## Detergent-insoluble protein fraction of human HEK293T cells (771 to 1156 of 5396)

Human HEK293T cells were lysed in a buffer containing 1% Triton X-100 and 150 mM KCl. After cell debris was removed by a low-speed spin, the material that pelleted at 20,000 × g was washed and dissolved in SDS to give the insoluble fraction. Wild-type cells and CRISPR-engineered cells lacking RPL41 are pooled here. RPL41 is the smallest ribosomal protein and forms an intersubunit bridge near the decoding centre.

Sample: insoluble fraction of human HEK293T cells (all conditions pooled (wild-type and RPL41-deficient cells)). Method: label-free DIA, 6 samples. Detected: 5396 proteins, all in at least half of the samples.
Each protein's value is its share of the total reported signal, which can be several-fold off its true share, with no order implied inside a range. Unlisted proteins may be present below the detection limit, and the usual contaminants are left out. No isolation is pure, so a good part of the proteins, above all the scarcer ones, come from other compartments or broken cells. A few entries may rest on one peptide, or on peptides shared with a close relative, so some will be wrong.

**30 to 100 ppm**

| Gene name | Annotated in |
| --- | --- |
| AARS1 | cytoplasm and nucleus |
| ABCE1 | cytoplasm and mitochondrion |
| ACAA2 | mitochondrion |
| ACLY | cytoplasm and cytosol |
| ACO2 | mitochondrion |
| ACTL6A | nucleus |
| ACTR1A | cytoplasm and cytoskeleton |
| ACTR6 | cytoplasm and cytoskeleton |
| AGK | mitochondrion |
| AHCY | cytoplasm and melanosome |
| AK1 | cytoplasm |
| ALDH7A1 | cytoplasm and cytosol |
| ALDOA | cytoplasm and myofibril |
| ANXA6 | cytoplasm and melanosome |
| AP2M1 | cell membrane and membrane |
| ARCN1 | cytoplasm and Golgi |
| ARF6 | cytoplasm and cytosol |
| ARHGAP19 | nucleus |
| ARL8B | late endosome membrane and lysosome |
| ARPC3 | cytoplasm and cytoskeleton |
| ARPC5 | cytoplasm and cytoskeleton |
| ASH2L | nucleus |
| ASNS |  |
| ATAD2 | nucleus |
| ATAD2B | nucleus |
| ATF3 | nucleus |
| ATIC | cytoplasm and cytosol |
| ATP2A2 | endoplasmic reticulum and sarcoplasmic reticulum membrane |
| ATP6V1A | cytoplasm and cytosol |
| BAZ1A | nucleus |
| BAZ2A | nucleus and nucleolus |
| BBS4 | cytoplasm and cytoskeleton |
| BCAP31 | endoplasmic reticulum |
| BCAS2 | nucleus and nucleolus |
| BRD1 | nucleus and chromosome |
| BRD2 | nucleus and chromosome |
| BRPF1 | nucleus and chromosome |
| BSG | melanosome and cell membrane |
| BTF3 | cytoplasm and nucleus |
| BUB3 | nucleus and chromosome |
| C1D | nucleus and cytoplasm |
| C5orf24 |  |
| C9orf78 | nucleus and chromosome |
| CA2 | cytoplasm and cell membrane |
| CACYBP | nucleus and cytoplasm |
| CAD | cytoplasm and nucleus |
| CAMSAP3 | cytoplasm and cytoskeleton |
| CAPZA1 | cytoplasm and cytoskeleton |
| CCT6B | cytoplasm |
| CD2AP | cytoplasm and cytoskeleton |
| CDC6 | nucleus and cytoplasm |
| CDC73 | nucleus |
| CDK1 | nucleus and cytoplasm |
| CENPC | nucleus and chromosome |
| CENPV | chromosome and centromere |
| CEP131 | cytoplasm and cytoskeleton |
| CGN | cell junction and tight junction |
| CHAMP1 | nucleus and chromosome |
| CHLSN | secreted |
| CHMP1A | cytoplasm and endosome membrane |
| CHMP4B | cytoplasm and cytosol |
| CKAP4 | endoplasmic reticulum and cell membrane |
| CKM | cytoplasm |
| CKMT1A | mitochondrion |
| CLIC1 | nucleus and cytoplasm |
| CLPP | mitochondrion |
| CLPX | mitochondrion |
| CLSPN | nucleus |
| CLTA | cytoplasmic vesicle membrane and membrane |
| CMPK1 | nucleus and cytoplasm |
| CMSS1 |  |
| CNTNAP4 | presynaptic cell membrane |
| COIL | nucleus and cajal body |
| COPB2 | cytoplasm and cytosol |
| COPZ1 | cytoplasm and Golgi |
| CSDE1 | cytoplasm and stress granule |
| CSE1L | cytoplasm and nucleus |
| CSNK1A1 | cytoplasm and cytoskeleton |
| CSNK2A1 | nucleus |
| CTDSPL2 |  |
| CTNNB1 | cytoplasm and nucleus |
| CTPS1 | cytoplasm and cytosol |
| CUL4B | cytoplasm and nucleus |
| CWC22 | nucleus |
| CYC1 | mitochondrion |
| DAP3 | mitochondrion |
| DARS2 | mitochondrion |
| DDX1 | nucleus and cytoplasm |
| DDX42 | cytoplasm and nucleus |
| DDX49 | nucleus and nucleolus |
| DDX51 | nucleus and nucleolus |
| DDX6 | cytoplasm and p-body |
| DECR1 | mitochondrion |
| DNAJA2 | membrane |
| DNMT3A | nucleus and chromosome |
| DRG1 | nucleus and cytoplasm |
| DSTN |  |
| DYNC1H1 | cytoplasm and cytoskeleton |
| EEF1D | nucleus |
| EEF1E1 | cytoplasm and cytosol |
| EIF2A |  |
| EIF2S1 | cytoplasm and stress granule |
| EIF2S3 | cytoplasm and cytosol |
| EIF3D | cytoplasm |
| EIF3I | cytoplasm |
| EIF3J | cytoplasm |
| EIF4G2 |  |
| EIF5A | cytoplasm and nucleus |
| ERAL1 | mitochondrion |
| ERLIN1 | endoplasmic reticulum |
| ETFA | mitochondrion |
| EVPL | cell junction and desmosome |
| EXOC3 | cytoplasm and perinuclear region |
| EXOSC2 | cytoplasm and nucleus |
| EXOSC3 | cytoplasm and nucleus |
| EXOSC4 | cytoplasm and nucleus |
| EXOSC7 | nucleus and nucleolus |
| FABP5 | cytoplasm and nucleus |
| FBXW11 | cytoplasm and nucleus |
| FDX1 | mitochondrion |
| FDXR | mitochondrion |
| FEN1 | nucleus and nucleolus |
| FHL1 | cytoplasm and nucleus |
| FTSJ1 | cytoplasm and nucleus |
| G3BP2 | cytoplasm and stress granule |
| GART |  |
| GFM1 | mitochondrion |
| GLO1 |  |
| GLRX3 | cytoplasm and cytosol |
| GNAI2 | cytoplasm and cytoskeleton |
| GNAS | cell membrane |
| GSTP1 | cytoplasm and mitochondrion |
| GTF3C3 | nucleus |
| GTF3C4 | nucleus |
| GYS1 |  |
| H2AC4/H2AC25/H2AC6 | nucleus and chromosome |
| HARS2 | mitochondrion |
| HCFC1 | cytoplasm and nucleus |
| HDAC2 | nucleus and cytoplasm |
| HDHD5 |  |
| HLA-C | cell membrane and endoplasmic reticulum |
| HMGA2 | nucleus |
| HMGB1 | nucleus and chromosome |
| HNRNPUL1 | nucleus |
| HOXA5 | nucleus |
| HSD17B12 | endoplasmic reticulum |
| HSDL2 | peroxisome and mitochondrion |
| HSPA4 | cytoplasm |
| HSPB1 | cytoplasm and nucleus |
| HSPE1 | mitochondrion |
| HSPH1 | cytoplasm |
| HYOU1 | endoplasmic reticulum |
| IGF2BP2 | nucleus and cytoplasm |
| IMMT | mitochondrion |
| IMP4 | nucleus and nucleolus |
| INTS9 | nucleus and cytoplasm |
| IPO5 | cytoplasm and nucleus |
| IPO7 | cytoplasm and nucleus |
| IQGAP1 | cell membrane and nucleus |
| ISY1 | nucleus |
| ITM2B | Golgi and cell membrane |
| KAT7 | nucleus and chromosome |
| KDM2A | nucleus and nucleoplasm |
| KHSRP | nucleus and cytoplasm |
| KIF11 | cytoplasm and cytoskeleton |
| KIF7 | cell projection and cilium |
| KNOP1 | nucleus and nucleolus |
| KNTC1 | cytoplasm and nucleus |
| KPNA4 | cytoplasm and nucleus |
| L1RE1 | nucleus and nucleolus |
| LAMTOR1 | lysosome and late endosome membrane |
| LAP3 | cytoplasm |
| LGALS7 | cytoplasm and nucleus |
| LMAN1 | endoplasmic reticulum and Golgi |
| LMO7 |  |
| LSM2 | nucleus |
| LSM3 | nucleus |
| LTV1 | cytoplasm |
| MAP7 | cytoplasm and perinuclear region |
| MARK4 | cytoplasm and cytoskeleton |
| MECP2 | nucleus |
| MOGS | endoplasmic reticulum |
| MOV10 | cytoplasm and p-body |
| MPG | cytoplasm and mitochondrion |
| MRPL10 | mitochondrion |
| MRPL13 | mitochondrion |
| MRPL24 | mitochondrion |
| MRPL41 | mitochondrion |
| MRPL43 | mitochondrion |
| MRPL45 | mitochondrion |
| MRPL47 | mitochondrion |
| MRPL9 | mitochondrion |
| MRPS10 | mitochondrion |
| MRPS11 | mitochondrion |
| MRPS15 | mitochondrion |
| MRPS18B | mitochondrion |
| MRPS2 | mitochondrion |
| MRPS23 | mitochondrion |
| MRPS25 | mitochondrion |
| MRPS28 | mitochondrion |
| MSI2 | cytoplasm |
| MTDH | endoplasmic reticulum and nucleus |
| MTHFD1L | mitochondrion |
| MTHFD2 | mitochondrion |
| NAMPT | nucleus and cytoplasm |
| NBR1 | cytoplasm and cytoplasmic vesicle |
| NCAPD2 | nucleus and cytoplasm |
| NCBP3 | nucleus and cytoplasm |
| NDUFA13 | mitochondrion and nucleus |
| NDUFA6 | mitochondrion |
| NDUFA9 | mitochondrion |
| NDUFB10 | mitochondrion |
| NDUFB4 | mitochondrion |
| NDUFS2 | mitochondrion |
| NEFL | cell projection and axon |
| NEPRO | nucleus and nucleolus |
| NGDN | nucleus and nucleolus |
| NIPSNAP1 | mitochondrion |
| NKX2-5 | nucleus |
| NME4 | mitochondrion |
| NNT | mitochondrion |
| NOL8 | nucleus and nucleolus |
| NOP9 |  |
| NOSIP | cytoplasm and nucleus |
| NRAS | cell membrane and Golgi |
| NUFIP1 | nucleus |
| NUP133 | nucleus and nuclear pore complex |
| NUP153 | nucleus and nuclear pore complex |
| NUP210 | nucleus and nuclear pore complex |
| NUP50 | nucleus and nuclear pore complex |
| NUP85 | nucleus and nuclear pore complex |
| NUP88 | nucleus and nuclear pore complex |
| NUP93 | nucleus and nuclear pore complex |
| OAT | mitochondrion |
| P4HB | endoplasmic reticulum and melanosome |
| PAICS |  |
| PARP2 | nucleus and chromosome |
| PCGF1 | nucleus |
| PCM1 | cytoplasm and cytoskeleton |
| PDCD2L |  |
| PDCD6IP | cytoplasm and cytosol |
| PDE12 | mitochondrion |
| PDHA1 | mitochondrion |
| PDIA6 | endoplasmic reticulum and cell membrane |
| PDS5B | nucleus |
| PEAK1 | cytoplasm and cytoskeleton |
| PFN2 | cytoplasm and cytoskeleton |
| PHF14 | nucleus and chromosome |
| PHF3 |  |
| PHF8 | nucleus and nucleolus |
| PHPT1 | cytoplasm |
| POLE3 | nucleus |
| POLR1A | nucleus and nucleolus |
| POLR1G | nucleus and nucleolus |
| POLR2E | nucleus and nucleolus |
| POLR2G | nucleus |
| POLR2H | nucleus and nucleolus |
| POLRMT | mitochondrion |
| PPIE | nucleus |
| PPIG | nucleus |
| PPIH | nucleus and cytoplasm |
| PPIL2 | nucleus |
| PPME1 |  |
| PPP1CC | cytoplasm and nucleus |
| PRC1 | nucleus and cytoplasm |
| PRDX2 | cytoplasm |
| PRDX3 | mitochondrion and cytoplasm |
| PRDX6 | cytoplasm and lysosome |
| PRKAR1A | cell membrane |
| PRKAR2A | cytoplasm and cell membrane |
| PRKRA | cytoplasm and perinuclear region |
| PRMT1 | nucleus and nucleoplasm |
| PRPF38A | nucleus |
| PRRC2B |  |
| PSMA4 | cytoplasm and nucleus |
| PSMC1 | cytoplasm and nucleus |
| PSMC3 | cytoplasm and nucleus |
| PSMC5 | cytoplasm and nucleus |
| PTCD1 | mitochondrion |
| PURA | nucleus |
| PYCR1 | mitochondrion |
| PYGL | cytoplasm and cytosol |
| QARS1 | cytoplasm and cytosol |
| RAB9A | cell membrane and endoplasmic reticulum |
| RAD21 | nucleus and chromosome |
| RAD23B | nucleus and cytoplasm |
| RARS1 | cytoplasm and cytosol |
| RBBP7 | nucleus |
| RBIS | nucleus and nucleolus |
| RBM12B |  |
| RBM15 | nucleus and nucleoplasm |
| RBM17 | nucleus |
| RBMXL1 | nucleus |
| RCN1 | endoplasmic reticulum |
| RFC5 | nucleus |
| RIF1 | nucleus and chromosome |
| RPA2 | nucleus and pml body |
| RPF1 | nucleus and nucleolus |
| RPL22L1 |  |
| RPL36A/RPL36AL | cytoplasm |
| RPP30 | nucleus and nucleolus |
| RPP38 | nucleus and nucleolus |
| RPRD2 |  |
| S100A10 |  |
| SCP2 | peroxisome and cytoplasm |
| SDCBP | cell junction and focal adhesion |
| SDHB | mitochondrion |
| SEC61A1 | endoplasmic reticulum |
| SEC61B | endoplasmic reticulum |
| SEH1L | chromosome and centromere |
| SF1 | nucleus |
| SFXN1 | mitochondrion |
| SKIC8 | nucleus and cytoplasm |
| SLK | cytoplasm |
| SMARCA4 | nucleus |
| SMARCB1 | nucleus |
| SMARCC2 | nucleus |
| SMARCD2 | nucleus |
| SMARCE1 | nucleus |
| SMC2 | nucleus and cytoplasm |
| SMCHD1 | chromosome |
| SMNDC1 | nucleus and cajal body |
| SNRNP27 | nucleus |
| SNRPA | nucleus |
| SPTY2D1 | nucleus and nucleolus |
| SRPK1 | cytoplasm and nucleus |
| SRRT | nucleus and nucleoplasm |
| SSR1 | endoplasmic reticulum |
| ST13 | cytoplasm |
| STAG2 | nucleus and chromosome |
| STOML2 | cell membrane and mitochondrion |
| SUN1 | nucleus |
| SUPT5H | nucleus |
| SYF2 | nucleus |
| TAGLN2 |  |
| TAX1BP1 | cytoplasm and mitochondrion |
| TBL2 |  |
| TBP | nucleus |
| TIMM44 | mitochondrion |
| TIMM50 | mitochondrion and nucleus |
| TMEM11 | mitochondrion |
| TMPO | nucleus and cytoplasm |
| TNPO1 | cytoplasm and nucleus |
| TOP3B |  |
| TRAF7 | cytoplasmic vesicle and cytoplasm |
| TRAPPC11 | Golgi |
| TRIP12 | nucleus and nucleoplasm |
| TRMT1L | nucleus and nucleolus |
| TUBA4A | cytoplasm and cytoskeleton |
| TUBB2B | cytoplasm and cytoskeleton |
| TWF2 | cytoplasm and cytoskeleton |
| TXN | nucleus and cytoplasm |
| TXNDC5 | endoplasmic reticulum |
| TXNL4A | nucleus |
| U2AF2 | nucleus |
| U2SURP | nucleus |
| UBE2I | nucleus and cytoplasm |
| UBE2M |  |
| UGGT1 | endoplasmic reticulum |
| UHRF1 | nucleus |
| USP9X | cytoplasm and cytosol |
| UTP3 | nucleus and nucleolus |
| VARS1 |  |
| VCP | cytoplasm and cytosol |
| VDAC3 | mitochondrion and membrane |
| VPS45 | Golgi and endosome membrane |
| WDR1 | cytoplasm and cytoskeleton |
| WDR18 | nucleus and nucleolus |
| WDR5 | nucleus |
| XAB2 | nucleus |
| XPC | nucleus and chromosome |
| XPO1 | cytoplasm and nucleus |
| YLPM1 | nucleus |
| YWHAG | cytoplasm and cytosol |
| YWHAH |  |
| YWHAZ | cytoplasm and melanosome |
| ZC3H14 | nucleus and cytoplasm |
| ZC3H8 | nucleus |
| ZIC2 | nucleus and cytoplasm |
| ZMYM3 | nucleus |
| ZNF22 | nucleus |
| ZNF280C | nucleus |
| ZNF280D | nucleus |
| ZNF346 | nucleus and nucleolus |
| ZNF384 | nucleus |
| ZNF512B | nucleus |